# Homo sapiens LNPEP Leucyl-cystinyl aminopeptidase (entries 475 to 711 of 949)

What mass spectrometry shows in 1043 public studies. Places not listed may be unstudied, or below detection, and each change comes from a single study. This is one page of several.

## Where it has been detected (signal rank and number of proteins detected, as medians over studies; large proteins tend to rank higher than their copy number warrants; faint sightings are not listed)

• colorectal adenoma	#2400 of 5200 (2 studies, 1500 to 3300)
• mammary xenograft tumor (Homo sapiens with Mus musculus)	#3000 of 8100 (1 study)
• urothelial tumoroids	#2000 of 3800 (1 study)
• KGN cells	#2100 of 4100 (3 studies, 1600 to 2300)
• monocyte-derived mature dendritic cells (Homo sapiens with Human alphaherpesvirus 2)	#2100 of 3900 (1 study)
• HSB-2 cells	#1900 of 3300 (1 study)
• A431 cells	#3000 of 7900 (3 studies, 2600 to 3000)
• U2OS cells	#2700 of 6700 (11 studies, middle half 2300 to 3200)
• NCH82 cells	#1700 of 2600 (1 study)
• coronary artery smooth muscle cells	#2000 of 3600 (2 studies, 1500 to 2500)
• granulosa cells	#2300 of 4600 (3 studies, 2100 to 2300)
• exocrine pancreas	#2600 of 5800 (2 studies)
• pancreatic tumor epithelium	#1900 of 3200 (1 study)
• HD-MB03 cells	#2200 of 4300 (2 studies, 2000 to 2500)
• cerebellum	#2100 of 3700 (4 studies, 1600 to 2500)
• monocytes	#1900 of 3000 (3 studies, 1700 to 2400)
• A549-ACE2 cells (Homo sapiens with Severe acute respiratory syndrome coronavirus 2)	#2600 of 6000 (2 studies, 2100 to 3200)
• BeWo b30 cells	#2100 of 4000 (1 study)
• spleen	#1900 of 3200 (1 study)
• DKFZ-BT40 cells	#2600 of 5600 (1 study)
• exocrine pancreas parenchyma	#2600 of 5900 (1 study)
• QH cells	#2000 of 3500 (1 study)
• SK-N-BE(2) cells	#2800 of 6600 (2 studies, 2000 to 3500)
• BJ-5ta cells	#2700 of 6400 (1 study)
• myoblasts (Homo sapiens with Zika virus)	#2000 of 3300 (1 study)
• lymphoma cell lines	#3300 of 9100 (1 study)
• K562 cells	#2900 of 6900 (19 studies, middle half 2000 to 3500)
• KG-1a cells	#2700 of 6000 (1 study)
• HFFF-TERT fibroblasts (Homo sapiens with human cytomegalovirus)	#2600 of 5800 (1 study)
• MCF7-TR cells	#1900 of 3100 (1 study)
• ERα-CALUX cells	#2400 of 4700 (1 study)
• patient-derived glioblastoma cells	#2200 of 4100 (1 study)
• adrenal gland	#2900 of 6900 (2 studies, 2700 to 3100)
• Hep3B2.1-7 cells	#2800 of 6600 (1 study)
• K029A cells	#2800 of 6600 (1 study)
• T-REx-293 cells	#2900 of 7100 (2 studies, 2800 to 3100)
• NCI-H1650 cells	#2000 of 3300 (1 study)
• SUM159PT cells	#2600 of 5600 (5 studies, 970 to 3500)
• Patu-T cells	#1800 of 2800 (1 study)
• ovarian carcinoma	#2300 of 4400 (1 study)
• teratoma	#2100 of 3400 (1 study)
• cytotrophoblast progenitor cells	#1900 of 2900 (1 study)
• thyroid gland	#2200 of 4000 (1 study)
• mature monocyte-derived dendritic cells (Homo sapiens with human herpesvirus 2)	#2200 of 3800 (1 study)
• head and neck squamous cell carcinoma tumor	#3400 of 9200 (1 study)
• MDA-MB-415 cells	#2300 of 4000 (1 study)
• breast tumor	#2200 of 3900 (4 studies, 1800 to 2500)
• skin organoid epidermis	#3000 of 7100 (1 study)
• skin tumor	#2900 of 6500 (1 study)
• OPM-2 cells	#3200 of 8100 (1 study)
• brain	#2500 of 4900 (2 studies, 1900 to 3100)
• medulloblastoma	#3100 of 7700 (2 studies, 2300 to 4000)
• BT40 cells	#2400 of 4600 (1 study)
• neutrophils	#2300 of 3900 (2 studies, 1600 to 3000)
• jejunal mucosa	#2900 of 6400 (1 study)
• HEK293 cells	#3000 of 7100 (30 studies, middle half 2300 to 3700)
• colon submucosa/wall	#2000 of 3000 (1 study)
• SET-2 cells	#2800 of 5900 (1 study)
• IMR-90 cells	#3100 of 7500 (1 study)
• A375R cells	#2700 of 5600 (1 study)
• epidermis of skin equivalent	#2200 of 3700 (1 study)
• RPTEC/TERT1 cells	#2300 of 4000 (1 study)
• iPSC-derived dopaminergic neurons	#3400 of 8800 (1 study)
• Caki-1 cells	#2100 of 3400 (1 study)
• OMM2.5 cells	#2100 of 3400 (1 study)
• HCT116 cells	#3000 of 6500 (20 studies, middle half 2500 to 3700)
• bone marrow mesenchymal progenitor cells	#2200 of 3500 (1 study)
• HEK293 Flp-In cells	#3400 of 8400 (1 study)
• RPE1 cells	#2700 of 5100 (2 studies, 2400 to 3000)
• WM239A cells	#3200 of 7200 (1 study)
• urinary bladder	#2500 of 4600 (1 study)
• HK-2 cells (Homo sapiens with Severe acute respiratory syndrome coronavirus 2)	#2500 of 4300 (1 study)
• AC16 cells	#3000 of 6500 (2 studies, 2900 to 3100)
• diffuse intrinsic pontine glioma cells	#2400 of 4100 (1 study)
• temporal cortex	#2600 of 4800 (2 studies, 2100 to 3200)
• Caki-2 cells	#2200 of 3300 (1 study)
• LPS141 cells	#3500 of 8200 (1 study)
• induced neurons	#3100 of 6700 (4 studies, 1800 to 3700)
• jejunal enterocytes	#3000 of 6200 (1 study)
• nasal mucosa	#2400 of 4000 (1 study)
• Huh7 cells	#3300 of 7500 (8 studies, middle half 3000 to 3600)
• DAOY cells	#3000 of 5900 (2 studies, 2500 to 3400)
• liver	#2900 of 5600 (7 studies, 880 to 4700)
• cerebral cortex	#2900 of 5600 (3 studies, 2800 to 3000)
• THP-1 cells (Homo sapiens with Mycobacterium marinum)	#2100 of 3100 (1 study)
• hESC-derived organoids	#3300 of 7200 (1 study)
• GP2d cells	#3000 of 6200 (1 study)
• MelJuSo cells	#2700 of 5000 (2 studies, 2000 to 3500)
• SNU-387 cells	#3100 of 6300 (2 studies)
• cortical organoids	#2700 of 4900 (2 studies, 2400 to 3000)
• pancreatic stellate cells	#2500 of 4200 (1 study)
• UT-7 cells	#3000 of 5900 (1 study)
• KCNR cells	#3700 of 8700 (1 study)
• cerebral organoids	#3300 of 7200 (4 studies, 720 to 4200)
• SW48 cells	#2300 of 3400 (1 study)
• Huh7 xenograft tumor (Homo sapiens with Mus musculus)	#2600 of 4400 (1 study)
• ES-2 cells	#2800 of 4800 (1 study)
• BLM cells	#3500 of 7700 (1 study)
• H4 neuroglioma cells	#2300 of 3500 (1 study)
• 451Lu cells	#2500 of 4000 (1 study)
• HEK293T cells	#3100 of 6200 (23 studies, middle half 2000 to 3800)
• Ewing sarcoma xenograft tumors (Homo sapiens with Mus musculus)	#3000 of 5600 (1 study)
• SCC13 cells	#2600 of 4400 (1 study)
• pheochromocytoma cells	#2400 of 3600 (1 study)
• A673 cells	#3100 of 5900 (2 studies, 2500 to 3700)
• pancreas	#3200 of 6300 (2 studies, 2500 to 4000)
• neural stem cells	#3700 of 8400 (2 studies)
• MD55A3 cells	#3600 of 7700 (1 study)
• platelets	#2400 of 3500 (4 studies, 1700 to 2600)
• Huh7 cells (Homo sapiens with MERS coronavirus)	#3400 of 6900 (1 study)
• 143B cells	#2800 of 4500 (1 study)
• KG-1 cells	#3200 of 6000 (1 study)
• pluripotent stem cells	#3100 of 5600 (1 study)
• honeycomb cyst airway	#2500 of 3500 (1 study)
• prostate cancer organoids	#3500 of 7100 (1 study)
• brainstem	#2600 of 4000 (1 study)
• LP-1 cells	#3800 of 8100 (1 study)
• iPSC-derived midbrain dopaminergic neurons	#3500 of 6800 (2 studies, 2600 to 4400)
• SiHa cells (Homo sapiens with Human papillomavirus type 16)	#2700 of 3900 (1 study)
• A549-ACE2 cells (Homo sapiens with Severe acute respiratory syndrome-related coronavirus)	#3200 of 5700 (1 study)
• luminal progenitor cells	#3300 of 5800 (1 study)
• 293T cells	#3700 of 7600 (1 study)
• iPSC-derived neuronal cells	#3800 of 7600 (1 study)
• aortic smooth muscle cells	#3100 of 5300 (1 study)
• HAP1 cells	#3700 of 7200 (8 studies, middle half 2800 to 4100)
• HEL cells	#3200 of 5500 (1 study)
• iPSC-derived neurons	#3600 of 6900 (3 studies, 1900 to 4200)
• neural progenitor cells	#3700 of 7500 (2 studies, 3300 to 4100)
• 293T cells (Homo sapiens with Severe acute respiratory syndrome coronavirus 2)	#3800 of 7600 (1 study)
• WaGa cells (Homo sapiens with Merkel cell polyomavirus)	#2800 of 4200 (1 study)
• pancreatic neuroendocrine neoplasm	#3700 of 7000 (1 study)
• kidney organoids	#2900 of 4200 (1 study)
• differentiated neural progenitor cells	#3400 of 5900 (1 study)
• sperm	#3700 of 6800 (2 studies, 3200 to 4100)
• SH-SY5Y cells	#4000 of 8000 (10 studies, middle half 3300 to 4400)
• medulloblastoma tumor	#4100 of 8300 (1 study)
• Huh7 cells (Homo sapiens with Severe acute respiratory syndrome coronavirus 2)	#3900 of 7600 (1 study)
• SK-MEL-147 cells	#4000 of 8000 (1 study)
• Flp-In 293 cells	#4000 of 7700 (1 study)
• myotubes	#3100 of 4800 (1 study)
• oral squamous cell carcinoma	#3100 of 4600 (1 study)
• iPSC-derived cortical neurons	#3100 of 4600 (1 study)
• TIG-3 cells	#3700 of 6700 (1 study)
• MEL202 R625G-DEG cells	#4100 of 7900 (1 study)
• Huh1 cells	#3500 of 5900 (2 studies, 2300 to 4700)
• SK-N-BE(2) cells (Homo sapiens with Human alphaherpesvirus 3)	#3400 of 5600 (1 study)
• telencephalic organoids	#3600 of 5900 (1 study)
• germinal vesicle oocytes	#3600 of 6000 (1 study)
• 2-cell embryo	#3600 of 6100 (1 study)
• SCaBER cells	#3400 of 5400 (1 study)
• stem cell-derived islets	#3300 of 4700 (1 study)
• Mast97 cells	#4500 of 8700 (1 study)
• HEL92.1.7 cells	#3700 of 5800 (1 study)
• perirhinal cortex	#3400 of 4900 (1 study)
• hepatocytes	#3500 of 5100 (1 study)
• HFFF2 cells (Homo sapiens with Human betaherpesvirus 5)	#4200 of 6800 (1 study)
• iPSC-derived midbrain progenitor cells	#4400 of 6700 (1 study)
• Huh7 cells (Homo sapiens with SARS coronavirus)	#4400 of 6500 (1 study)
• embryonic stem cells	#5200 of 9300 (2 studies, 5000 to 5500)
• embryoid bodies	#4800 of 7200 (1 study)
• QBI-293 cells	#4800 of 7000 (1 study)
• induced pluripotent stem cells	#5600 of 9600 (2 studies, 5400 to 5800)
• SEM cells	#5200 of 8100 (1 study)
• MAST109 cells	#5400 of 8700 (1 study)

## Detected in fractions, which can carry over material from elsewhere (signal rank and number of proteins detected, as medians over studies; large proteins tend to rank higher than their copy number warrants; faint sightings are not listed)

• plasma cells, cell surface	#27 of 3500 (1 study)
• SupT1 cells, virions (Homo sapiens with Human immunodeficiency virus 1)	#17 of 370 (1 study)
• adipocytes, extracellular vesicles	#33 of 920 (1 study)
• A549 cells, early endosomes (Homo sapiens with Influenza A virus)	#120 of 7400 (1 study)
• MIA PaCa-2 cells, cell surface	#55 of 1300 (1 study)
• BEL-1 cells, cell surface	#85 of 2300 (1 study)
• SEM cells, cell surface	#91 of 2400 (1 study)
• lung adenocarcinoma cell lines, membranes	#88 of 2200 (1 study)
• BV-173 cells, cell surface	#100 of 2500 (1 study)
• B-ALL cell lines, cell surface	#63 of 750 (1 study)
• A549 cells, late endosomes (Homo sapiens with Influenza A virus)	#200 of 7200 (1 study)
• ARH-77 cells, cell surface	#120 of 2500 (1 study)
• myeloma cell lines, cell surface	#70 of 850 (1 study)
• SUP-B15 cells, cell surface	#120 of 2300 (1 study)
• RS4;11 cells, cell surface	#150 of 2600 (1 study)
• TOM-1 cells, cell surface	#160 of 2300 (1 study)
• B cells, cell surface (Homo sapiens with Human gammaherpesvirus 4)	#67 of 410 (1 study)
• RPMI 8226 cells, cell surface	#180 of 2900 (2 studies)
• KOPN-8 cells, cell surface	#150 of 2100 (1 study)
• HaCaT cells, cell surface	#110 of 1100 (1 study)
• REH cells, cell surface	#160 of 2300 (1 study)
• metastatic melanoma tissue, extracellular vesicles	#260 of 6000 (1 study)
• fibroblasts, culture medium	#120 of 1300 (1 study)
• PANC-1 cells, cell surface	#130 of 1400 (1 study)
• CD138+ myeloma plasma cells, cell surface	#78 of 510 (1 study)
• L363 cells, cell surface	#190 of 3000 (1 study)
• carotid atherosclerotic plaque, extracellular vesicles	#130 of 1100 (1 study)
• THP-1 cells, cell surface	#93 of 540 (1 study)
• skin, amyloid fibril extract	#190 of 1900 (1 study)
• EBV B lymphoblastoid cells, cell surface	#230 of 2700 (1 study)
• P493-6 cells, membranes	#240 of 2700 (1 study)
• B cells, cell surface	#93 of 380 (1 study)
• adipocytes, mitochondria	#220 of 2000 (1 study)
• HFFF-TERT fibroblasts, cell surface	#210 of 1900 (2 studies)
• Caco-2 cells, membranes	#250 of 2600 (1 study)
• monocytes, cell surface	#110 of 500 (1 study)
• N/TERT keratinocytes, cell surface	#270 of 2800 (1 study)
• MIA PaCa-2 cells, culture medium	#170 of 1100 (1 study)
• PANC-1 cells, culture medium	#200 of 1400 (2 studies, 200 to 210)
• K562 cells, lysosomes	#360 of 3700 (1 study)
• pancreatic stellate cells, cell surface	#240 of 1800 (1 study)
• SK-N-AS cells, plasma membrane	#420 of 4400 (1 study)
• T128 cells, cell surface	#340 of 2800 (1 study)
• AMO-1 cells, cell surface	#350 of 2600 (3 studies, 330 to 480)
• ARPE-19 cells, early endosomes	#370 of 2600 (1 study)
• fibroblasts, organelles (Homo sapiens with Murine respirovirus)	#600 of 6700 (1 study)
• fibroblasts, organelles	#620 of 6700 (1 study)
• pancreatic cancer cell lines, cell surface	#480 of 3600 (1 study)
• MM.1S cells, cell surface	#460 of 2900 (1 study)
• pancreatic cancer cell lines, culture medium	#360 of 1800 (1 study)
• PC-3 cells, membranes	#590 of 4600 (1 study)
• MOLM-14 cells, extracellular vesicles	#460 of 2800 (1 study)
• breast adipose tissue, extracellular vesicles	#420 of 2300 (1 study)
• H1703 cells, culture medium	#300 of 1100 (1 study)
• PNT2 cells, membranes	#510 of 3000 (1 study)
• MRC-5 cells, membranes	#500 of 2800 (1 study)
• MOLM-13 cells, mitochondria	#440 of 2100 (1 study)
• ARPE-19 cells, late endosomes	#480 of 2400 (1 study)
• primary NK cells, extracellular vesicles	#420 of 1700 (1 study)
• PLB-985 cells, extracellular vesicles (Homo sapiens with Aspergillus fumigatus)	#390 of 1500 (1 study)
• HEK293T cells, REEP5-positive ER membrane vesicles	#640 of 3700 (1 study)
• LS1034 cells, culture medium	#830 of 5700 (1 study)
• NGP cells, plasma membrane	#810 of 5500 (1 study)
• PLB-985 cells, extracellular vesicles	#420 of 1400 (1 study)
• MDA-MB-468 cells, culture medium	#550 of 2400 (1 study)
• lung, extracellular vesicles	#490 of 1800 (1 study)
• HEK293T cells, microsomes	#930 of 6400 (1 study)
• HepG2 cells, mitochondria	#490 of 1700 (1 study)
• HEK293T cells, extracellular vesicles	#610 of 2500 (1 study)
• SK-BR-3 cells, membranes	#610 of 2500 (1 study)
• glioblastoma cells, mitochondria-associated membranes	#1100 of 7500 (1 study)
• MDA-MB-231 cells, membranes	#810 of 4300 (1 study)
• Jurkat cells, extracellular vesicles	#800 of 4100 (2 studies, 690 to 910)